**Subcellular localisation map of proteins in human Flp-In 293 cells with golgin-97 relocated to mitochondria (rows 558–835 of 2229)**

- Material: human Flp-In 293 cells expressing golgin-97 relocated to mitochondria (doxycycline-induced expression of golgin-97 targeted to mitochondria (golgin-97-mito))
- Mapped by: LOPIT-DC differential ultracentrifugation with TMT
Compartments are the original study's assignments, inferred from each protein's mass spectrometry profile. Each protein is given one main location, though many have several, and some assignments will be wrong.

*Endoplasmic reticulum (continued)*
- OSBPL8 – Oxysterol-binding protein-related protein 8
- OTULINL – Inactive ubiquitin thioesterase OTULINL
- P4HB – Protein disulfide-isomerase
- PCYOX1 – Prenylcysteine oxidase 1: UniProt's location: lysosome
- PDIA3 – Protein disulfide-isomerase A3
- PDIA4 – Protein disulfide-isomerase A4
- PDIA5 – Protein disulfide-isomerase A5
- PDIA6 – Protein disulfide-isomerase A6
- PGRMC1 – Membrane-associated progesterone receptor component 1
- PGRMC2 – Membrane-associated progesterone receptor component 2
- PIGK – GPI-anchor transamidase
- PIGS – GPI-anchor transamidase component PIGS
- PLOD1 – Procollagen-lysine,2-oxoglutarate 5-dioxygenase 1
- PLOD3 – Multifunctional procollagen lysine hydroxylase and glycosyltransferase LH3
- POFUT1 – GDP-fucose protein O-fucosyltransferase 1
- POGLUT1 – Protein O-glucosyltransferase 1
- POGLUT3 – Protein O-glucosyltransferase 3
- PON2 – Serum paraoxonase/arylesterase 2
- POR – NADPH--cytochrome P450 reductase
- PPIB – Peptidyl-prolyl cis-trans isomerase B
- PPIC – Peptidyl-prolyl cis-trans isomerase C: UniProt's location: cytoplasm
- PREB – Guanine nucleotide-exchange factor SEC12
- PTPN1 – Tyrosine-protein phosphatase non-receptor type 1
- RABL3 – Rab-like protein 3
- RCN1 – Reticulocalbin-1
- RDH10 – Retinol dehydrogenase 10
- RDH11 – Retinol dehydrogenase 11
- RFT1 – Man(5)GlcNAc(2)-PP-dolichol translocation protein RFT1
- RPN1 – Dolichyl-diphosphooligosaccharide--protein glycosyltransferase subunit 1
- RUSF1 – RUS family member 1
- SCD – Stearoyl-CoA desaturase
- SCD5 – Stearoyl-CoA desaturase 5
- SDF2L1 – Stromal cell-derived factor 2-like protein 1
- SEC22B – Vesicle-trafficking protein SEC22b
- SEC61B – Protein transport protein Sec61 subunit beta
- SEC62 – Translocation protein SEC62
- SEC63 – Translocation protein SEC63 homolog
- SELENOK – Selenoprotein K
- SELENOS – Selenoprotein S
- SERPINH1 – Serpin H1
- SGPL1 – Sphingosine-1-phosphate lyase 1
- SLC27A2 – Long-chain fatty acid transport protein 2
- SLC27A4 – Long-chain fatty acid transport protein 4
- SLC27A6 – Long-chain fatty acid transport protein 6: UniProt's location: cell membrane and sarcolemma
- SLC33A1 – Acetyl-coenzyme A transporter 1
- SLC37A4 – Glucose-6-phosphate exchanger SLC37A4
- SOAT1 – Sterol O-acyltransferase 1
- SPCS1 – Signal peptidase complex subunit 1
- SPCS3 – Signal peptidase complex subunit 3
- SPTLC1 – Serine palmitoyltransferase 1
- SPTLC2 – Serine palmitoyltransferase 2
- SQLE – Squalene monooxygenase
- SRPRA – Signal recognition particle receptor subunit alpha
- SRPRB – Signal recognition particle receptor subunit beta
- SSR1 – Translocon-associated protein subunit alpha
- STIM1 – Stromal interaction molecule 1
- STIM2 – Stromal interaction molecule 2
- STT3B – Dolichyl-diphosphooligosaccharide--protein glycosyltransferase subunit STT3B
- STX18 – Syntaxin-18
- SUMF2 – Inactive C-alpha-formylglycine-generating enzyme 2
- SYVN1 – E3 ubiquitin-protein ligase synoviolin
- TAP2 – Antigen peptide transporter 2
- TAPT1 – Transmembrane anterior posterior transformation protein 1 homolog: UniProt's location: cytoplasm and cytoskeleton
- TBL2 – Transducin beta-like protein 2
- TECR – Very-long-chain enoyl-CoA reductase
- TEX264 – Testis-expressed protein 264
- TMCO1 – Calcium load-activated calcium channel
- TMEM120A – Transmembrane protein 120A
- TMEM205 – Transmembrane protein 205
- TMEM245 – Transmembrane protein 245
- TMEM259 – Membralin
- TMEM33 – Transmembrane protein 33
- TMEM38B – Trimeric intracellular cation channel type B
- TMEM97 – Sigma intracellular receptor 2
- TMT1A – Thiol S-methyltransferase TMT1A
- TMUB1 – Transmembrane and ubiquitin-like domain-containing protein 1
- TMX1 – Thioredoxin-related transmembrane protein 1
- TMX2 – Thioredoxin-related transmembrane protein 2
- TMX3 – Protein disulfide-isomerase TMX3
- TOR1A – Torsin-1A
- TOR1AIP2 – Torsin-1A-interacting protein 2
- TXNDC12 – Thioredoxin domain-containing protein 12
- TXNDC15 – Thioredoxin domain-containing protein 15: UniProt's location: cell projection and cilium membrane
- TXNDC5 – Thioredoxin domain-containing protein 5
- TYW1 – S-adenosyl-L-methionine-dependent tRNA 4-demethylwyosine synthase TYW1
- UBAC2 – Ubiquitin-associated domain-containing protein 2
- UBE2G2 – Ubiquitin-conjugating enzyme E2 G2
- UBXN4 – UBX domain-containing protein 4
- UFL1 – E3 UFM1-protein ligase 1
- UFM1 – Ubiquitin-fold modifier 1: UniProt's location: nucleus and cytoplasm
- UFSP2 – Ufm1-specific protease 2
- UGGT1 – UDP-glucose:glycoprotein glucosyltransferase 1
- VEZT – Vezatin: UniProt's location: cell membrane and cell projection
- VKORC1L1 – Vitamin K epoxide reductase complex subunit 1-like protein 1
- VMA21 – Vacuolar ATPase assembly integral membrane protein VMA21
- XXYLT1 – Xyloside xylosyltransferase 1
- ZDHHC6 – Palmitoyltransferase ZDHHC6
- ZMPSTE24 – CAAX prenyl protease 1 homolog

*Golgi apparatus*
- ARFRP1 – ADP-ribosylation factor-related protein 1
- B3GALT6 – Beta-1,3-galactosyltransferase 6
- B3GAT3 – Galactosylgalactosylxylosylprotein 3-beta-glucuronosyltransferase 3
- BPNT2 – Golgi-resident adenosine 3',5'-bisphosphate 3'-phosphatase
- C1GALT1 – Glycoprotein-N-acetylgalactosamine 3-beta-galactosyltransferase 1
- CANT1 – Soluble calcium-activated nucleotidase 1
- CHSY1 – Chondroitin sulfate synthase 1
- CSGALNACT2 – Chondroitin sulfate N-acetylgalactosaminyltransferase 2
- DIPK1A – Divergent protein kinase domain 1A: UniProt's location: endoplasmic reticulum
- DIPK1B – Divergent protein kinase domain 1B: UniProt's location: endoplasmic reticulum
- DIPK2A – Divergent protein kinase domain 2A
- FAM20B – Glycosaminoglycan xylosylkinase
- FAM3C – Protein FAM3C: UniProt's location: secreted and cytoplasmic vesicle
- FKRP – Ribitol 5-phosphate transferase FKRP
- FUT8 – Alpha-(1,6)-fucosyltransferase
- GALNT1 – Polypeptide N-acetylgalactosaminyltransferase 1
- GALNT11 – Polypeptide N-acetylgalactosaminyltransferase 11
- GALNT14 – Polypeptide N-acetylgalactosaminyltransferase 14
- GALNT16 – Polypeptide N-acetylgalactosaminyltransferase 16
- GALNT3 – Polypeptide N-acetylgalactosaminyltransferase 3
- GALNT4 – Polypeptide N-acetylgalactosaminyltransferase 4
- GALNT7 – N-acetylgalactosaminyltransferase 7
- GLB1L2 – Beta-galactosidase-1-like protein 2: UniProt's location: secreted
- GLCE – D-glucuronyl C5-epimerase
- GLG1 – Golgi apparatus protein 1
- GLT8D1 – Glycosyltransferase 8 domain-containing protein 1
- GNPTAB – N-acetylglucosamine-1-phosphotransferase subunits alpha/beta
- GOLGA5 – Golgin subfamily A member 5
- GOLGB1 – Golgin subfamily B member 1
- GOLIM4 – Golgi integral membrane protein 4
- GOLM2 – Protein GOLM2
- GOLPH3 – Golgi phosphoprotein 3
- HS2ST1 – Heparan sulfate 2-O-sulfotransferase 1
- KIAA2013 – Uncharacterized protein KIAA2013
- MAN1A1 – Mannosyl-oligosaccharide 1,2-alpha-mannosidase IA
- MAN1A2 – Mannosyl-oligosaccharide 1,2-alpha-mannosidase IB
- MAN1B1 – Endoplasmic reticulum mannosyl-oligosaccharide 1,2-alpha-mannosidase: UniProt's location: endoplasmic reticulum
- MAN2A1 – Alpha-mannosidase 2
- MANEAL – Glycoprotein endo-alpha-1,2-mannosidase-like protein
- MGAT1 – Alpha-1,3-mannosyl-glycoprotein 2-beta-N-acetylglucosaminyltransferase
- MGAT2 – Alpha-1,6-mannosyl-glycoprotein 2-beta-N-acetylglucosaminyltransferase
- QSOX2 – Sulfhydryl oxidase 2
- TM9SF4 – Transmembrane 9 superfamily member 4
- TMCO3 – Transmembrane and coiled-coil domain-containing protein 3
- TMEM165 – Putative divalent cation/proton antiporter TMEM165
- TMF1 – TATA element modulatory factor
- UBIAD1 – UbiA prenyltransferase domain-containing protein 1
- UXS1 – UDP-glucuronic acid decarboxylase 1
- YIPF3 – Protein YIPF3
- YIPF4 – Protein YIPF4
- ZDHHC13 – Palmitoyltransferase ZDHHC13
- ZFPL1 – Zinc finger protein-like 1

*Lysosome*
- ACP2 – Lysosomal acid phosphatase
- ARSA – Arylsulfatase A
- ARSB – Arylsulfatase B
- ASAH1 – Acid ceramidase
- ATP13A2 – Polyamine-transporting ATPase 13A2
- CD63 – CD63 antigen
- CLN5 – Bis(monoacylglycero)phosphate synthase CLN5
- CPVL – Probable serine carboxypeptidase CPVL
- CTSA – Lysosomal protective protein
- CTSB – Cathepsin B
- CTSC – Dipeptidyl peptidase 1
- CTSL – Procathepsin L
- CTSZ – Cathepsin Z
- DNASE2 – Deoxyribonuclease-2-alpha
- FLOT1 – Flotillin-1
- FLOT2 – Flotillin-2
- FUCA1 – Tissue alpha-L-fucosidase
- FUCA2 – Plasma alpha-L-fucosidase: UniProt's location: secreted
- GAA – Lysosomal alpha-glucosidase
- GBA1 – Lysosomal acid glucosylceramidase
- GGH – Gamma-glutamyl hydrolase
- GINM1 – Glycoprotein integral membrane protein 1
- GLA – Alpha-galactosidase A
- GLB1 – Beta-galactosidase
- GM2A – Ganglioside GM2 activator
- GNS – N-acetylglucosamine-6-sulfatase
- HEXA – Beta-hexosaminidase subunit alpha
- HEXB – Beta-hexosaminidase subunit beta
- IFI30 – Gamma-interferon-inducible lysosomal thiol reductase
- LAMP1 – Lysosome-associated membrane glycoprotein 1
- LAMP2 – Lysosome-associated membrane glycoprotein 2
- LGMN – Legumain
- LIPA – Lysosomal acid lipase/cholesteryl ester hydrolase
- MAN2B1 – Lysosomal alpha-mannosidase
- NAGA – Alpha-N-acetylgalactosaminidase
- NAGLU – Alpha-N-acetylglucosaminidase
- NPC1 – NPC intracellular cholesterol transporter 1
- NPC2 – NPC intracellular cholesterol transporter 2
- PLA2G15 – Lysosomal phospholipase A and acyltransferase
- PLBD2 – Putative phospholipase B-like 2
- PLD3 – 5'-3' exonuclease PLD3
- PPT1 – Palmitoyl-protein thioesterase 1
- PPT2 – Lysosomal thioesterase PPT2
- PRCP – Lysosomal Pro-X carboxypeptidase
- PSAP – Prosaposin
- RNF167 – E3 ubiquitin-protein ligase RNF167
- SCARB1 – Scavenger receptor class B member 1: UniProt's location: cell membrane and membrane
- SCARB2 – Lysosome membrane protein 2
- SCPEP1 – Retinoid-inducible serine carboxypeptidase: UniProt's location: secreted
- SLC38A9 – Neutral amino acid transporter 9
- STK11IP – Serine/threonine-protein kinase 11-interacting protein: UniProt's location: cytoplasm
- TMEM106B – Transmembrane protein 106B
- TMEM192 – Transmembrane protein 192
- TPP1 – Tripeptidyl-peptidase 1
- TSPAN3 – Tetraspanin-3
- TTYH3 – Protein tweety homolog 3: UniProt's location: cell membrane

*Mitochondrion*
- AARS2 – Alanine--tRNA ligase, mitochondrial
- AASS – Alpha-aminoadipic semialdehyde synthase, mitochondrial
- ABAT – 4-aminobutyrate aminotransferase, mitochondrial
- ABCB10 – ATP-binding cassette sub-family B member 10, mitochondrial
- ABCB7 – Iron-sulfur clusters transporter ABCB7, mitochondrial
- ABCB8 – Mitochondrial potassium channel ATP-binding subunit
- ABHD10 – Palmitoyl-protein thioesterase ABHD10, mitochondrial
- ABHD11 – sn-1-specific diacylglycerol lipase ABHD11
- ACAA2 – 3-ketoacyl-CoA thiolase, mitochondrial
- ACAD9 – Complex I assembly factor ACAD9, mitochondrial
- ACADM – Medium-chain specific acyl-CoA dehydrogenase, mitochondrial
- ACADS – Short-chain specific acyl-CoA dehydrogenase, mitochondrial
- ACADSB – Short/branched chain specific acyl-CoA dehydrogenase, mitochondrial
- ACADVL – Very long-chain specific acyl-CoA dehydrogenase, mitochondrial
- ACO2 – Aconitate hydratase, mitochondrial
- ACOT1 – Acyl-coenzyme A thioesterase 1: UniProt's location: cytoplasm and cytosol
- ACOT13 – Acyl-coenzyme A thioesterase 13
- ACOT9 – Acyl-coenzyme A thioesterase 9, mitochondrial
- ACP6 – Lysophosphatidic acid phosphatase type 6
- ACSF2 – Medium-chain acyl-CoA ligase ACSF2, mitochondrial
- ACSF3 – Malonate--CoA ligase ACSF3, mitochondrial
- ACSS1 – Acetyl-coenzyme A synthetase 2-like, mitochondrial
- AFG3L2 – Mitochondrial inner membrane m-AAA protease component AFG3L2
- AGK – Acylglycerol kinase, mitochondrial
- AK2 – Adenylate kinase 2, mitochondrial
- AK3 – GTP:AMP phosphotransferase AK3, mitochondrial
- AK4 – Adenylate kinase 4, mitochondrial
- AKAP1 – A-kinase anchor protein 1, mitochondrial
- ALDH1B1 – Aldehyde dehydrogenase X, mitochondrial
- ALDH1L2 – Mitochondrial 10-formyltetrahydrofolate dehydrogenase
- ALDH2 – Aldehyde dehydrogenase, mitochondrial
- ALDH4A1 – Delta-1-pyrroline-5-carboxylate dehydrogenase, mitochondrial
- ALDH5A1 – Succinate-semialdehyde dehydrogenase, mitochondrial
- ALDH6A1 – Methylmalonate-semialdehyde/malonate-semialdehyde dehydrogenase [acylating], mitochondrial
- ALDH7A1 – Alpha-aminoadipic semialdehyde dehydrogenase
- ALKBH1 – Nucleic acid dioxygenase ALKBH1
- APOO – MICOS complex subunit MIC26
- APOOL – MICOS complex subunit MIC27
- ARG2 – Arginase-2, mitochondrial
- ARMC1 – Armadillo repeat-containing protein 1
- ARMC10 – Armadillo repeat-containing protein 10
- ARMCX2 – Armadillo repeat-containing X-linked protein 2
- ARMCX3 – Armadillo repeat-containing X-linked protein 3
- ATAD1 – Outer mitochondrial transmembrane helix translocase
- ATP5F1A – ATP synthase F(1) complex subunit alpha, mitochondrial
- ATP5F1B – ATP synthase F(1) complex subunit beta, mitochondrial
- ATP5F1C – ATP synthase F(1) complex subunit gamma, mitochondrial
- ATP5F1D – ATP synthase F(1) complex subunit delta, mitochondrial
- ATP5IF1 – ATPase inhibitor, mitochondrial
- ATP5ME – ATP synthase F(0) complex subunit e, mitochondrial
- ATP5MF – ATP synthase F(0) complex subunit f, mitochondrial
- ATP5MG – ATP synthase F(0) complex subunit g, mitochondrial
- ATP5MK – ATP synthase F(0) complex subunit k, mitochondrial
- ATP5PB – ATP synthase peripheral stalk subunit b, mitochondrial
- ATP5PD – ATP synthase peripheral stalk subunit d, mitochondrial
- ATP5PF – ATP synthase peripheral stalk subunit F6, mitochondrial
- ATP5PO – ATP synthase peripheral stalk subunit OSCP, mitochondrial
- ATPAF1 – ATP synthase mitochondrial F1 complex assembly factor 1
- ATPAF2 – ATP synthase mitochondrial F1 complex assembly factor 2
- BAX – Apoptosis regulator BAX
- BCAT2 – Branched-chain-amino-acid aminotransferase, mitochondrial
- BCKDHB – 2-oxoisovalerate dehydrogenase subunit beta, mitochondrial
- BCKDK – Branched-chain alpha-ketoacid dehydrogenase kinase
- BCL2L13 – Bcl-2-like protein 13
- BCS1L – Mitochondrial chaperone BCS1
- BOLA3 – BolA-like protein 3
- BPHL – Serine hydrolase BPHL
- CARS2 – Probable cysteine--tRNA ligase, mitochondrial
- CBR4 – 3-oxoacyl-[acyl-carrier-protein] reductase
- CCDC127 – Coiled-coil domain-containing protein 127
- CCDC51 – Mitochondrial potassium channel
- CDK5RAP1 – Mitochondrial tRNA methylthiotransferase CDK5RAP1